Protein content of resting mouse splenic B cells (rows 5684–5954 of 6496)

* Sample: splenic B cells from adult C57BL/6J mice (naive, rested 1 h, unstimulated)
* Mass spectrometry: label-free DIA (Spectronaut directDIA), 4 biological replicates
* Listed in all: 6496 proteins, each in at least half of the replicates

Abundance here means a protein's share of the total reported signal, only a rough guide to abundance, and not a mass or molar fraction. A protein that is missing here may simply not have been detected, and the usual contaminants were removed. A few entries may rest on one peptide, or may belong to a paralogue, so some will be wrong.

| gene | description | share (ppm) | found in |
| --- | --- | --- | --- |
| Rbm43 | RNA-binding protein 43 | 2.9 | 4/4 |
| Atrip | ATR-interacting protein | 2.9 | 4/4 |
| Znf511 | Zinc finger protein 511 | 2.9 | 4/4 |
| Cmc4 | Cx9C motif-containing protein 4 | 2.8 | 4/4 |
| Fam118a | Protein FAM118A | 2.8 | 3/4 |
| Rab11fip1 | Rab11 family-interacting protein 1 | 2.8 | 4/4 |
| Rnf121 | E3 ubiquitin ligase Rnf121 | 2.8 | 4/4 |
| Slc35b1 | Solute carrier family 35 member B1 | 2.8 | 3/4 |
| Abl2 | Tyrosine-protein kinase ABL2 | 2.8 | 4/4 |
| Maoa | Amine oxidase [flavin-containing] A | 2.8 | 3/4 |
| Lsm11 | U7 snRNA-associated Sm-like protein LSm11 | 2.8 | 4/4 |
| Tpst1 | Protein-tyrosine sulfotransferase 1 | 2.8 | 3/4 |
| Aamdc | Mth938 domain-containing protein | 2.8 | 4/4 |
| B3galt6 | Beta-1,3-galactosyltransferase 6 | 2.8 | 4/4 |
| B3gat3 | Galactosylgalactosylxylosylprotein 3-beta-glucuronosyltransferase 3 | 2.8 | 4/4 |
| Rexo1 | RNA exonuclease 1 homolog | 2.8 | 3/4 |
| Snap47 | Synaptosomal-associated protein 47 | 2.8 | 4/4 |
| Aasdhppt | L-aminoadipate-semialdehyde dehydrogenase-phosphopantetheinyl transferase | 2.8 | 3/4 |
| Rpa3 | Replication protein A 14 kDa subunit | 2.8 | 4/4 |
| Aga | N(4)-(beta-N-acetylglucosaminyl)-L-asparaginase | 2.8 | 4/4 |
| Fkbpl | FK506-binding protein-like | 2.8 | 3/4 |
| Alkbh7 | Alpha-ketoglutarate-dependent dioxygenase alkB homolog 7, mitochondrial | 2.8 | 4/4 |
| Snrk | SNF-related serine/threonine-protein kinase | 2.7 | 4/4 |
| Znf787 | Zinc finger protein 787 | 2.7 | 4/4 |
| Mplkip | M-phase-specific PLK1-interacting protein | 2.7 | 4/4 |
| Tstd3 | Thiosulfate sulfurtransferase/rhodanese-like domain-containing protein 3 | 2.7 | 4/4 |
| Apoe | Apolipoprotein E | 2.7 | 3/4 |
| Sdhaf1 | Succinate dehydrogenase assembly factor 1, mitochondrial | 2.7 | 4/4 |
| Ldlrap1 | Low density lipoprotein receptor adapter protein 1 | 2.7 | 4/4 |
| Hhex | Hematopoietically-expressed homeobox protein Hhex | 2.7 | 2/4 |
| Gtpbp10 | GTP-binding protein 10 | 2.7 | 3/4 |
| Prg2 | Bone marrow proteoglycan | 2.7 | 4/4 |
| Znhit2 | Zinc finger HIT domain-containing protein 2 | 2.7 | 4/4 |
| Rusc1 | AP-4 complex accessory subunit RUSC1 | 2.7 | 4/4 |
| N4bp2l2 | NEDD4-binding protein 2-like 2 | 2.7 | 2/4 |
| Ddx19b | Q8R3RNA helicase | 2.7 | 4/4 |
| Katna1 | Katanin p60 ATPase-containing subunit A1 | 2.7 | 3/4 |
| Snrnp48 | U11/U12 small nuclear ribonucleoprotein 48 kDa protein | 2.7 | 4/4 |
| Ntaq1 | Protein N-terminal glutamine amidohydrolase | 2.7 | 4/4 |
| Sergef | Secretion-regulating guanine nucleotide exchange factor | 2.7 | 3/4 |
| Alg12 | Dol-P-Man:Man(7)GlcNAc(2)-PP-Dol alpha-1,6-mannosyltransferase | 2.7 | 4/4 |
| Lrrc1 | Leucine-rich repeat-containing protein 1 | 2.7 | 3/4 |
| Ap4s1 | AP-4 complex subunit sigma-1 | 2.7 | 3/4 |
| Tktl1 | Transketolase-like protein 1 | 2.7 | 4/4 |
| Yipf6 | Protein YIPF6 | 2.7 | 4/4 |
| Etv3 | ETS translocation variant 3 | 2.7 | 4/4 |
| Csnk1g1 | Casein kinase I isoform gamma-1 | 2.7 | 4/4 |
| Fpgs | Folylpolyglutamate synthase, mitochondrial | 2.7 | 4/4 |
| Nudt8 | Mitochondrial coenzyme A diphosphatase NUDT8 | 2.7 | 4/4 |
| P01662 | Ig kappa chain V-III region ABPC 22/PC 9245 | 2.7 | 4/4 |
| Ammecr1 | Nuclear protein AMMECR1 | 2.7 | 4/4 |
| Nek3 | Serine/threonine-protein kinase Nek3 | 2.7 | 3/4 |
| Snapc1 | snRNA-activating protein complex subunit 1 | 2.6 | 4/4 |
| Sft2d1 | Vesicle transport protein SFT2A | 2.6 | 4/4 |
| Rlim | E3 ubiquitin-protein ligase RLIM | 2.6 | 4/4 |
| Fbrs | Probable fibrosin-1 | 2.6 | 4/4 |
| Akr1e2 | 1,5-anhydro-D-fructose reductase | 2.6 | 4/4 |
| Asxl2 | Putative Polycomb group protein ASXL2 | 2.6 | 4/4 |
| Hdac4 | Histone deacetylase 4 | 2.6 | 3/4 |
| Nudcd2 | NudC domain-containing protein 2 | 2.6 | 4/4 |
| Tmed3 | Transmembrane emp24 domain-containing protein 3 | 2.6 | 3/4 |
| Fam8a1 | Q3RDD domain-containing protein | 2.6 | 4/4 |
| Gtpbp6 | Putative GTP-binding protein 6 | 2.6 | 4/4 |
| Trip10 | Cdc42-interacting protein 4 | 2.6 | 3/4 |
| Mlx | Max-like protein X | 2.6 | 3/4 |
| Fmnl3 | Formin-like protein 3 | 2.6 | 2/4 |
| Pex6 | Peroxisomal ATPase PEX6 | 2.6 | 3/4 |
| Topors | E3 ubiquitin-protein ligase Topors | 2.5 | 3/4 |
| Q9CRW3 | UPF0538 protein C2orf76 homolog | 2.5 | 4/4 |
| Selenoi | Ethanolaminephosphotransferase 1 | 2.5 | 4/4 |
| Bcl3 | B-cell lymphoma 3 protein homolog | 2.5 | 3/4 |
| Zfand1 | AN1-type zinc finger protein 1 | 2.5 | 4/4 |
| Mllt3 | Protein AF-9 | 2.5 | 4/4 |
| Prickle2 | Prickle-like protein 2 | 2.5 | 3/4 |
| Pef1 | Peflin | 2.5 | 4/4 |
| Ralb | Ras-related protein Ral-B | 2.5 | 3/4 |
| Wdr53 | WD repeat-containing protein 53 | 2.5 | 3/4 |
| Slc38a2 | Sodium-coupled neutral amino acid symporter 2 | 2.5 | 4/4 |
| Vma21 | Vacuolar ATPase assembly integral membrane protein Vma21 | 2.5 | 2/4 |
| Antkmt | Adenine nucleotide translocase lysine N-methyltransferase | 2.5 | 4/4 |
| Atg12 | Ubiquitin-like protein ATG12 | 2.5 | 3/4 |
| Ankrd27 | Ankyrin repeat domain-containing protein 27 | 2.5 | 4/4 |
| Coa6 | Cytochrome c oxidase assembly factor 6 homolog | 2.5 | 4/4 |
| Dcp1b | mRNA-decapping enzyme 1B | 2.5 | 3/4 |
| Ark2n | Protein ARK2N | 2.5 | 4/4 |
| Gla | Alpha-galactosidase A | 2.5 | 3/4 |
| Cbfa2t3 | Protein CBFA2T3 | 2.5 | 4/4 |
| Ctsk | Cathepsin K | 2.5 | 2/4 |
| Spata6 | Spermatogenesis-associated protein 6 | 2.5 | 3/4 |
| Hint3 | Adenosine 5'-monophosphoramidase HINT3 | 2.5 | 4/4 |
| Lax1 | Lymphocyte transmembrane adapter 1 | 2.4 | 3/4 |
| Tubb2b | Tubulin beta-2B chain | 2.4 | 4/4 |
| Sh2b1 | SH2B adapter protein 1 | 2.4 | 3/4 |
| Slc25a45 | Solute carrier family 25 member 45 | 2.4 | 4/4 |
| Cop1 | E3 ubiquitin-protein ligase COP1 | 2.4 | 4/4 |
| G6pc3 | Glucose-6-phosphatase 3 | 2.4 | 4/4 |
| Rad51ap1 | RAD51-associated protein 1 | 2.4 | 3/4 |
| Mtpn | Myotrophin | 2.4 | 3/4 |
| Cryzl2 | Quinone oxidoreductase-like protein 2 | 2.4 | 3/4 |
| Tmem71 | Transmembrane protein 71 | 2.4 | 4/4 |
| Mllt10 | Protein AF-10 | 2.4 | 4/4 |
| Gins4 | DNA replication complex GINS protein SLD5 | 2.4 | 4/4 |
| Cd93 | Complement component C1q receptor | 2.4 | 3/4 |
| C2cd2l | Phospholipid transfer protein C2CD2L | 2.4 | 3/4 |
| Prrc2b | Protein PRRC2B | 2.4 | 3/4 |
| Tmem115 | Transmembrane protein 115 | 2.4 | 4/4 |
| Ccdc167 | Coiled-coil domain-containing protein 167 | 2.4 | 4/4 |
| Shfl | Shiftless antiviral inhibitor of ribosomal frameshifting protein homolog | 2.4 | 3/4 |
| P18525 | Ig heavy chain V region 5-84 | 2.4 | 4/4 |
| Kif16b | Kinesin-like protein KIF16B | 2.4 | 4/4 |
| Phyh | Phytanoyl-CoA dioxygenase, peroxisomal | 2.4 | 4/4 |
| Retreg2 | Reticulophagy regulator 2 | 2.4 | 4/4 |
| Ube2j2 | Ubiquitin-conjugating enzyme E2 J2 | 2.4 | 3/4 |
| Nudt7 | Peroxisomal coenzyme A diphosphatase NUDT7 | 2.4 | 3/4 |
| Rgs3 | Regulator of G-protein signaling 3 | 2.4 | 4/4 |
| Tmem50b | Transmembrane protein 50B | 2.4 | 3/4 |
| Rabif | Guanine nucleotide exchange factor MSS4 | 2.4 | 3/4 |
| Rbsn | Rabenosyn-5 | 2.4 | 2/4 |
| Tmem69 | Transmembrane protein 69 | 2.4 | 4/4 |
| Phospho2 | Pyridoxal phosphate phosphatase PHOSPHO2 | 2.4 | 3/4 |
| Maf1 | Repressor of RNA polymerase III transcription MAF1 homolog | 2.4 | 4/4 |
| Tmem41b | Transmembrane protein 41B | 2.4 | 4/4 |
| Prr3 | Proline-rich protein 3 | 2.3 | 3/4 |
| Tango2 | Transport and Golgi organization 2 homolog | 2.3 | 3/4 |
| Bloc1s4 | Biogenesis of lysosome-related organelles complex 1 subunit 4 | 2.3 | 3/4 |
| Psmd10 | 26S proteasome non-ATPase regulatory subunit 10 | 2.3 | 4/4 |
| Tmem223 | Transmembrane protein 223 | 2.3 | 4/4 |
| Asnsd1 | Asparagine synthetase domain-containing protein 1 | 2.3 | 3/4 |
| Ccsap | Centriole, cilia and spindle-associated protein | 2.3 | 4/4 |
| Il10rb | Interleukin-10 receptor subunit beta | 2.3 | 4/4 |
| P01819 | Ig heavy chain V region MOPC 141 | 2.3 | 4/4 |
| Vamp2 | Vesicle-associated membrane protein 2 | 2.3 | 4/4 |
| Herpud1 | Homocysteine-responsive endoplasmic reticulum-resident ubiquitin-like domain member 1 protein | 2.3 | 4/4 |
| R3hdm1 | B9R3hdm1 protein | 2.3 | 3/4 |
| Exd2 | Exonuclease 3'-5' domain-containing protein 2 | 2.3 | 3/4 |
| Cox10 | Protoheme IX farnesyltransferase, mitochondrial | 2.3 | 3/4 |
| Cfap418 | Cilia- and flagella-associated protein 418 | 2.3 | 3/4 |
| Patz1 | POZ (BTB) and AT hook-containing zinc finger 1 | 2.3 | 4/4 |
| Ccdc69 | Coiled-coil domain-containing protein 69 | 2.3 | 4/4 |
| Aph1a | Gamma-secretase subunit APH-1A | 2.3 | 4/4 |
| Tti1 | TELO2-interacting protein 1 homolog | 2.3 | 4/4 |
| Phf21a | PHD finger protein 21A | 2.3 | 4/4 |
| Junb | Transcription factor JunB | 2.3 | 4/4 |
| Itgb6 | Integrin beta-6 | 2.3 | 4/4 |
| N4bp1 | NEDD4-binding protein 1 | 2.3 | 4/4 |
| Polr3h | DNA-directed RNA polymerase III subunit RPC8 | 2.3 | 4/4 |
| Pmvk | Phosphomevalonate kinase | 2.3 | 3/4 |
| Fbxl15 | F-box/LRR-repeat protein 15 | 2.3 | 3/4 |
| Acp5 | Tartrate-resistant acid phosphatase type 5 | 2.3 | 3/4 |
| Lrif1 | Ligand-dependent nuclear receptor-interacting factor 1 | 2.3 | 4/4 |
| Fmc1 | Protein FMC1 homolog | 2.3 | 4/4 |
| Akt1s1 | Proline-rich AKT1 substrate 1 | 2.3 | 3/4 |
| Snx18 | Sorting nexin-18 | 2.3 | 4/4 |
| Heca | Q3V1Hdc homolog, cell cycle regulator | 2.3 | 3/4 |
| Btg1 | Protein BTG1 | 2.2 | 3/4 |
| Taf1a | TATA box-binding protein-associated factor RNA polymerase I subunit A | 2.2 | 4/4 |
| Slc35a1 | CMP-sialic acid transporter | 2.2 | 4/4 |
| Rbm48 | RNA-binding protein 48 | 2.2 | 4/4 |
| Cnr2 | Cannabinoid receptor 2 | 2.2 | 4/4 |
| Higd1a | HIG1 domain family member 1A, mitochondrial | 2.2 | 4/4 |
| Slc25a40 | Mitochondrial glutathione transporter SLC25A40 | 2.2 | 4/4 |
| Mapkap1 | Target of rapamycin complex 2 subunit MAPKAP1 | 2.2 | 2/4 |
| Pold4 | DNA polymerase delta subunit 4 | 2.2 | 4/4 |
| Bola2 | BolA-like protein 2 | 2.2 | 4/4 |
| Mfsd1 | Lysosomal dipeptide transporter MFSD1 | 2.2 | 4/4 |
| Sft2d3 | Vesicle transport protein SFT2C | 2.2 | 3/4 |
| Zfyve27 | Protrudin | 2.2 | 3/4 |
| P03976 | Ig kappa chain V-II region 17S29.1 | 2.2 | 3/4 |
| Btbd9 | BTB/POZ domain-containing protein 9 | 2.2 | 3/4 |
| Sugp2 | SURP and G-patch domain-containing protein 2 | 2.2 | 3/4 |
| Dnajc14 | DnaJ homolog subfamily C member 14 | 2.2 | 3/4 |
| Thnsl1 | Threonine synthase-like 1 | 2.2 | 3/4 |
| Lrrc14 | Leucine-rich repeat-containing protein 14 | 2.2 | 4/4 |
| Tusc3 | Dolichyl-diphosphooligosaccharide--protein glycosyltransferase subunit TUSC3 | 2.2 | 3/4 |
| Ppm1k | Protein phosphatase Mn(2+)-dependent 1K | 2.2 | 3/4 |
| Nagpa | N-acetylglucosamine-1-phosphodiester alpha-N-acetylglucosaminidase | 2.2 | 4/4 |
| Mapk8 | Mitogen-activated protein kinase 8 | 2.2 | 3/4 |
| Pnpla2 | Patatin-like phospholipase domain-containing protein 2 | 2.2 | 3/4 |
| Agap3 | Arf-GAP with GTPase, ANK repeat and PH domain-containing protein 3 | 2.1 | 3/4 |
| Stx11 | Syntaxin-11 | 2.1 | 3/4 |
| Ciao2a | Cytosolic iron-sulfur assembly component 2A | 2.1 | 4/4 |
| Tmem163 | Transmembrane protein 163 | 2.1 | 4/4 |
| Spryd3 | E9Q9SPRY domain containing 3 | 2.1 | 3/4 |
| Usp30 | Ubiquitin carboxyl-terminal hydrolase 30 | 2.1 | 4/4 |
| Polg | DNA polymerase subunit gamma-1 | 2.1 | 3/4 |
| Zfp41 | Zinc finger protein 41 | 2.1 | 4/4 |
| Ttf2 | Transcription termination factor 2 | 2.1 | 2/4 |
| Brf1 | Transcription factor IIIB 90 kDa subunit | 2.1 | 4/4 |
| Znhit1 | Zinc finger HIT domain-containing protein 1 | 2.1 | 4/4 |
| Cep97 | Centrosomal protein of 97 kDa | 2.1 | 2/4 |
| Pgap3 | GPI-specific phospholipase A2-like PGAP3 | 2.1 | 4/4 |
| Yif1a | Protein YIF1A | 2.1 | 4/4 |
| Gpr180 | Integral membrane protein GPR180 | 2.1 | 4/4 |
| Mtrfr | Mitochondrial translation release factor in rescue | 2.1 | 3/4 |
| Slc25a44 | Solute carrier family 25 member 44 | 2.1 | 4/4 |
| Slc66a3 | Solute carrier family 66 member 3 | 2.1 | 2/4 |
| Qsox2 | Sulfhydryl oxidase 2 | 2.1 | 3/4 |
| Hdac9 | Histone deacetylase 9 | 2.1 | 4/4 |
| Tasp1 | Threonine aspartase 1 | 2.1 | 3/4 |
| Ccdc61 | Centrosomal protein CCDC61 | 2.1 | 3/4 |
| Rassf3 | Ras association domain-containing protein 3 | 2.1 | 3/4 |
| Klhl36 | Kelch-like protein 36 | 2.1 | 3/4 |
| Hax1 | HCLS1-associated protein X-1 | 2.1 | 4/4 |
| F8a1 | 40-kDa huntingtin-associated protein | 2.1 | 3/4 |
| Galnt4 | Polypeptide N-acetylgalactosaminyltransferase 4 | 2.1 | 4/4 |
| Spata13 | Spermatogenesis-associated protein 13 | 2.1 | 3/4 |
| Icmt | Protein-S-isoprenylcysteine O-methyltransferase | 2.1 | 3/4 |
| Plaur | Urokinase plasminogen activator surface receptor | 2.1 | 3/4 |
| Maco1 | Macoilin | 2.1 | 3/4 |
| Gaa | Lysosomal alpha-glucosidase | 2.1 | 4/4 |
| Polrmt | DNA-directed RNA polymerase, mitochondrial | 2.1 | 2/4 |
| Cdc37l1 | Hsp90 co-chaperone Cdc37-like 1 | 2 | 3/4 |
| Rnf34 | E3 ubiquitin-protein ligase RNF34 | 2 | 4/4 |
| Gpr171 | G-protein coupled receptor 171 | 2 | 4/4 |
| Atg16l2 | Protein Atg16l2 | 2 | 4/4 |
| Tbxas1 | Thromboxane-A synthase | 2 | 3/4 |
| Foxj2 | Forkhead box protein J2 | 2 | 3/4 |
| Pomgnt1 | Protein O-linked-mannose beta-1,2-N-acetylglucosaminyltransferase 1 | 2 | 3/4 |
| Mcee | Methylmalonyl-CoA epimerase, mitochondrial | 2 | 4/4 |
| Pfn2 | Profilin-2 | 2 | 3/4 |
| Ndc80 | Kinetochore protein NDC80 homolog | 2 | 4/4 |
| Zmat5 | Zinc finger matrin-type protein 5 | 2 | 4/4 |
| Ipcef1 | Interactor protein for cytohesin exchange factors 1 | 2 | 4/4 |
| Cep162 | Centrosomal protein of 162 kDa | 2 | 4/4 |
| Rce1 | CAAX prenyl protease 2 | 2 | 2/4 |
| Kdm5b | Lysine-specific demethylase 5B | 2 | 3/4 |
| Il17ra | Interleukin-17 receptor A | 2 | 4/4 |
| Znf330 | Zinc finger protein 330 | 2 | 4/4 |
| Ube2s | Ubiquitin-conjugating enzyme E2 S | 2 | 2/4 |
| Slc31a1 | High affinity copper uptake protein 1 | 2 | 4/4 |
| Ppp1r35 | Protein phosphatase 1 regulatory subunit 35 | 2 | 4/4 |
| Q3TEI4 | Uncharacterized protein C15orf39 homolog | 1.9 | 3/4 |
| Cep131 | Centrosomal protein of 131 kDa | 1.9 | 3/4 |
| Pex12 | Peroxisome assembly protein 12 | 1.9 | 3/4 |
| Vamp5 | Vesicle-associated membrane protein 5 | 1.9 | 4/4 |
| Fanci | Fanconi anemia group I protein homolog | 1.9 | 2/4 |
| Atf1 | Cyclic AMP-dependent transcription factor ATF-1 | 1.9 | 4/4 |
| Abl1 | Tyrosine-protein kinase ABL1 | 1.9 | 4/4 |
| Sbk1 | Serine/threonine-protein kinase SBK1 | 1.9 | 3/4 |
| Znf281 | Zinc finger protein 281 | 1.9 | 3/4 |
| Eif1b | Eukaryotic translation initiation factor 1b | 1.9 | 4/4 |
| Zmym1 | A2A7Zinc finger, MYM domain containing 1 | 1.9 | 3/4 |
| Q9CYI0 | Protein Njmu-R1 | 1.9 | 3/4 |
| Cenps | Centromere protein S | 1.9 | 3/4 |
| Tab2 | TGF-beta-activated kinase 1 and MAP3K7-binding protein 2 | 1.9 | 4/4 |
| Zbtb9 | Zinc finger and BTB domain-containing protein 9 | 1.9 | 4/4 |
| Dus1l | tRNA-dihydrouridine(16/17) synthase [NAD(P)(+)]-like | 1.9 | 4/4 |
| Nprl3 | GATOR1 complex protein NPRL3 | 1.9 | 3/4 |
| Gtpbp2 | GTP-binding protein 2 | 1.9 | 4/4 |
| Cln5 | Bis(monoacylglycero)phosphate synthase CLN5 | 1.9 | 3/4 |
| Bloc1s6 | Biogenesis of lysosome-related organelles complex 1 subunit 6 | 1.9 | 4/4 |
| Tram2 | Translocating chain-associated membrane protein 2 | 1.9 | 3/4 |
| Ppp6r2 | Serine/threonine-protein phosphatase 6 regulatory subunit 2 | 1.9 | 2/4 |
| Lrrc8d | Volume-regulated anion channel subunit LRRC8D | 1.9 | 2/4 |
| Ift25 | Intraflagellar transport protein 25 homolog | 1.9 | 4/4 |
| Txn2 | Thioredoxin, mitochondrial | 1.9 | 4/4 |
| Csad | Cysteine sulfinic acid decarboxylase | 1.9 | 4/4 |
| Wdr20 | WD repeat-containing protein 20 | 1.9 | 4/4 |
| Tmem128 | Transmembrane protein 128 | 1.9 | 3/4 |
| Mcoln3 | Mucolipin-3 | 1.9 | 2/4 |
| Alkbh4 | Alpha-ketoglutarate-dependent dioxygenase alkB homolog 4 | 1.9 | 4/4 |
| Mettl6 | tRNA N(3)-cytidine methyltransferase METTL6 | 1.9 | 3/4 |
| Grpel2 | GrpE protein homolog 2, mitochondrial | 1.9 | 4/4 |
| C1d | Nuclear nucleic acid-binding protein C1D | 1.9 | 2/4 |
| Bcl2l1 | Bcl-2-like protein 1 | 1.9 | 2/4 |
| Tns3 | Tensin-3 | 1.8 | 4/4 |
| Fdx2 | Ferredoxin-2, mitochondrial | 1.8 | 3/4 |
| Cenpl | Centromere protein L | 1.8 | 4/4 |
| Fbxo42 | F-box only protein 42 | 1.8 | 3/4 |
| Snapc4 | snRNA-activating protein complex subunit 4 | 1.8 | 4/4 |
| Saysd1 | SAYSvFN domain-containing protein 1 | 1.8 | 3/4 |